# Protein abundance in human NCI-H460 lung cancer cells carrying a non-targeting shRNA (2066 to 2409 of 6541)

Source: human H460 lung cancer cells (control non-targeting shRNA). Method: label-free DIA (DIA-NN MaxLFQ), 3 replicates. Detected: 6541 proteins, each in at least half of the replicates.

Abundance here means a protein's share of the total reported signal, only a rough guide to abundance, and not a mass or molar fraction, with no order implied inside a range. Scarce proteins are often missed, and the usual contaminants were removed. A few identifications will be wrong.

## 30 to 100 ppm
• AATF [Q9NY61]
• ABI1 [Q8IZP0]
• ACOT9 [Q9Y305]
• ACP2 [P11117]
• ACSF3 [Q4G176]
• ACSM3 [Q53FZ2]
• ADA [P00813]
• ADPRS [Q9NX46]
• ADSL [P30566]
• AGFG1 [P52594]
• AGPAT1 [Q99943]
• AGPS [O00116]
• AK6 [Q9Y3D8]
• ALDH1L2 [Q3SY69]
• ANAPC7 [Q9UJX3]
• ANKRD17 [O75179]
• AP2A2 [O94973]
• AP3M1 [Q9Y2T2]
• AP3S1 [Q92572]
• ARFGAP1 [Q8N6T3]
• ARID1A [O14497]
• ARMC10 [Q8N2F6]
• ATAD1 [Q8NBU5]
• ATL3 [Q6DD88]
• ATP2B1 [P20020]
• ATP6AP1 [Q15904]
• ATP6V0D1 [P61421]
• BAIAP2 [Q9UQB8]
• BCAS2 [O75934]
• BCL7A [Q4VC05]
• BRAF [P15056]
• BRD4 [O60885]
• BROX [Q5VW32]
• BTK [Q06187]
• CAPG [P40121]
• CAPN2 [P17655]
• CARM1 [Q86X55]
• CAVIN1 [Q6NZI2]
• CAVIN2 [O95810]
• CBFB [Q13951]
• CCDC59 [Q9P031]
• CCDC71L [Q8N9Z2]
• CDC27 [P30260]
• CDC34 [P49427]
• CDV3 [Q9UKY7]
• CERS2 [Q96G23]
• CFDP1 [Q9UEE9]
• CHD1 [O14646]
• CLCC1 [Q96S66]
• CLCN7 [P51798]
• CLNS1A [P54105]
• CLPX [O76031]
• CMIP [Q8IY22]
• CNN2 [Q99439]
• CNOT3 [O75175]
• COASY [Q13057]
• COPZ1 [P61923]
• COQ8A [Q8NI60]
• COX7B [P24311]
• CPT1A [P50416]
• CRTAP [O75718]
• CSTF2T [Q9H0L4]
• CTNNBL1 [Q8WYA6]
• CTPS2 [Q9NRF8]
• CTU1 [Q7Z7A3]
• CYB5R1 [Q9UHQ9]
• CYRIB [Q9NUQ9]
• DBNL [Q9UJU6]
• DBT [P11182]
• DCUN1D1 [Q96GG9]
• DDB2 [Q92466]
• DDX10 [Q13206]
• DDX50 [Q9BQ39]
• DDX51 [Q8N8A6]
• DDX56 [Q9NY93]
• DERL1 [Q9BUN8]
• DERPC [P0CG12]
• DHODH [Q02127]
• DHX16 [O60231]
• DNAJB6 [O75190]
• DYNLL1 [P63167]
• ECHDC3 [Q96DC8]
• EIF2AK2 [P19525]
• EIF2B5 [Q13144]
• EIF2D [P41214]
• EMC6 [Q9BV81]
• ENDOG [Q14249]
• ENO2 [P09104]
• EPHX2 [P34913]
• ERAL1 [O75616]
• ERAP1 [Q9NZ08]
• FCF1 [Q9Y324]
• FLAD1 [Q8NFF5]
• FLII [Q13045]
• FN3KRP [Q9HA64]
• FRYL [O94915]
• GBE1 [Q04446]
• GCA [P28676]
• GCLC [P48506]
• GEMIN4 [P57678]
• GIGYF2 [Q6Y7W6]
• GNAI3 [P08754]
• GNAS [P63092]
• GNB4 [Q9HAV0]
• GNL2 [Q13823]
• GNPNAT1 [Q96EK6]
• GOLGA2 [Q08379]
• GOLPH3 [Q9H4A6]
• GPKOW [Q92917]
• GRWD1 [Q9BQ67]
• GSTT1 [P30711]
• GTF3C3 [Q9Y5Q9]
• GUSB [P08236]
• GYG1 [P46976]
• HEATR3 [Q7Z4Q2]
• HIC2 [Q96JB3]
• HMGCS1 [Q01581]
• HPF1 [Q9NWY4]
• IBA57 [Q5T440]
• IDI1 [Q13907]
• INPP5F [Q9Y2H2]
• IRF2BP1 [Q8IU81]
• IRF2BP2 [Q7Z5L9]
• ITGA5 [P08648]
• ITGB1 [P05556]
• ITGB6 [P18564]
• KIF4A [O95239]
• KIFBP [Q96EK5]
• LAMP1 [P11279]
• LARP4 [Q71RC2]
• LARP4B [Q92615]
• LEMD2 [Q8NC56]
• LIG3 [P49916]
• LIN7C [Q9NUP9]
• LRRFIP2 [Q9Y608]
• MACF1 [Q9UPN3]
• MAD1L1 [Q9Y6D9]
• MAEA [Q7L5Y9]
• MAK16 [Q9BXY0]
• MAPK3 [P27361]
• MAVS [Q7Z434]
• MAX [P61244]
• MCU [Q8NE86]
• METTL5 [Q9NRN9]
• MFN2 [O95140]
• MGME1 [Q9BQP7]
• Mgu [P10746]
• MMUT [P22033]
• MORC3 [Q14149]
• MPG [P29372]
• MRPL11 [Q9Y3B7]
• MRPL12 [P52815]
• MRPL17 [Q9NRX2]
• MRPL21 [Q7Z2W9]
• MRPL23 [Q16540]
• MRPL28 [Q13084]
• MRPL3 [P09001]
• MRPL34 [Q9BQ48]
• MRPL4 [Q9BYD3]
• MRPL41 [Q8IXM3]
• MRPS12 [O15235]
• MRPS24 [Q96EL2]
• MRPS26 [Q9BYN8]
• MRPS34 [P82930]
• MRPS9 [P82933]
• MTA1 [Q13330]
• MTCH1 [Q9NZJ7]
• MTHFR [P42898]
• MYO6 [Q9UM54]
• NAA20 [P61599]
• NBN [O60934]
• NCKAP1 [Q9Y2A7]
• NCLN [Q969V3]
• NCR3LG1 [Q68D85]
• NDRG3 [Q9UGV2]
• NDUFA12 [Q9UI09]
• NDUFAF4 [Q9P032]
• NDUFB3 [O43676]
• NDUFS6 [O75380]
• NEDD4L [Q96PU5]
• NELFB [Q8WX92]
• NELFCD [Q8IXH7]
• NEMF [O60524]
• NFS1 [Q9Y697]
• NLE1 [Q9NVX2]
• NOL7 [Q9UMY1]
• NRBP1 [Q9UHY1]
• NRF1 [Q16656]
• NRM [Q8IXM6]
• NSDHL [Q15738]
• NTMT1 [Q9BV86]
• NUCB2 [P80303]
• NUP133 [Q8WUM0]
• NUP35 [Q8NFH5]
• NUP37 [Q8NFH4]
• NUP62 [P37198]
• ODR4 [Q5SWX8]
• OGFR [Q9NZT2]
• OPLAH [O14841]
• ORC3 [Q9UBD5]
• OSBPL9 [Q96SU4]
• P3H1 [Q32P28]
• PAF1 [Q8N7H5]
• PALS2 [Q9NZW5]
• PARN [O95453]
• PBK [Q96KB5]
• PCID2 [Q5JVF3]
• PCYOX1 [Q9UHG3]
• PDCD2L [Q9BRP1]
• PDXDC1 [Q6P996]
• PEX19 [P40855]
• PFKFB2 [O60825]
• PFKM [P08237]
• PGGT1B [P53609]
• PHF6 [Q8IWS0]
• PIH1D1 [Q9NWS0]
• PIP4K2C [Q8TBX8]
• PLCD1 [P51178]
• POLR1G [O15446]
• POLR2H [P52434]
• POLR3F [Q9H1D9]
• POLRMT [O00411]
• PPAN [Q9NQ55]
• PPME1 [Q9Y570]
• PPP2CB [P62714]
• PPP4R3A [Q6IN85]
• PPP6C [O00743]
• PRAME [P78395]
• PRKAA1 [Q13131]
• PRKAR1A [P10644]
• PRKRA [O75569]
• PSMA2 [P25787]
• PTER [Q96BW5]
• PUDP [Q08623]
• QTRT1 [Q9BXR0]
• RAB3GAP1 [Q15042]
• RAB3GAP2 [Q9H2M9]
• RABL3 [Q5HYI8]
• RALA [P11233]
• RARS2 [Q5T160]
• RBM12B [Q8IXT5]
• RBM25 [P49756]
• RBM26 [Q5T8P6]
• RCOR1 [Q9UKL0]
• RCOR3 [Q9P2K3]
• REEP5 [Q00765]
• RFESD [Q8TAC1]
• RHEB [Q15382]
• RIC8A [Q9NPQ8]
• RPTOR [Q8N122]
• RRAGA [Q7L523]
• RRAGC [Q9HB90]
• RTF1 [Q92541]
• SAR1B [Q9Y6B6]
• SCD [O00767]
• SCFD1 [Q8WVM8]
• SCP2 [P22307]
• SCRIB [Q14160]
• SEC23A [Q15436]
• SEC63 [Q9UGP8]
• SEPHS1 [P49903]
• SEPTIN6 [Q14141]
• SH3GL1 [Q99961]
• SHMT1 [P34896]
• SLBP [Q14493]
• SLC7A5 [Q01650]
• SMAP1 [Q8IYB5]
• SMARCB1 [Q12824]
• SMARCD1 [Q96GM5]
• SMARCD2 [Q92925]
• SMPD4 [Q9NXE4]
• SNF8 [Q96H20]
• SNX12 [Q9UMY4]
• SNX27 [Q96L92]
• SNX3 [O60493]
• SORT1 [Q99523]
• SPAG9 [O60271]
• SPC24 [Q8NBT2]
• SPOUT1 [Q5T280]
• SPTAN1 [Q13813]
• SPTB [P11277]
• SRPRB [Q9Y5M8]
• SRRM1 [Q8IYB3]
• SSBP4 [Q9BWG4]
• SSU72 [Q9NP77]
• STK24 [Q9Y6E0]
• STXBP1 [P61764]
• SUMF2 [Q8NBJ7]
• SUN2 [Q9UH99]
• TACC3 [Q9Y6A5]
• TANGO2 [Q6ICL3]
• TAPBP [O15533]
• TBC1D13 [Q9NVG8]
• TBL2 [Q9Y4P3]
• TELO2 [Q9Y4R8]
• TERF2IP [Q9NYB0]
• TFB2M [Q9H5Q4]
• TIMM22 [Q9Y584]
• TIMM8B [Q9Y5J9]
• TKFC [Q3LXA3]
• TM9SF4 [Q92544]
• TMEM214 [Q6NUQ4]
• TMEM38B [Q9NVV0]
• TMUB1 [Q9BVT8]
• TOE1 [Q96GM8]
• TOR4A [Q9NXH8]
• TPD52 [P55327]
• TPX2 [Q9ULW0]
• TRIM33 [Q9UPN9]
• TRIP6 [Q15654]
• TRMT1 [Q9NXH9]
• TRNT1 [Q96Q11]
• TTC27 [Q6P3X3]
• TUBG1 [P23258]
• TXLNA [P40222]
• TXNDC12 [O95881]
• UBA5 [Q9GZZ9]
• UBAP2 [Q5T6F2]
• UBAP2L [Q14157]
• UBE2G1 [P62253]
• UBE2H [P62256]
• UBE2O [Q9C0C9]
• UBE2Q1 [Q7Z7E8]
• UBL5 [Q9BZL1]
• UBQLN1 [Q9UMX0]
• UFL1 [O94874]
• UTP18 [Q9Y5J1]
• VKORC1L1 [Q8N0U8]
• WDHD1 [O75717]
• WDR3 [Q9UNX4]
• WRNIP1 [Q96S55]
• XPO4 [Q9C0E2]
• XRCC1 [P18887]
• YARS2 [Q9Y2Z4]
• YEATS4 [O95619]
• YIPF4 [Q9BSR8]
• YLPM1 [P49750]
• YTHDC1 [Q96MU7]
• YTHDC2 [Q9H6S0]
• YTHDF2 [Q9Y5A9]
• ZC3HC1 [Q86WB0]
• ZNF428 [Q96B54]
• ZNF638 [Q14966]
• ZNHIT2 [Q9UHR6]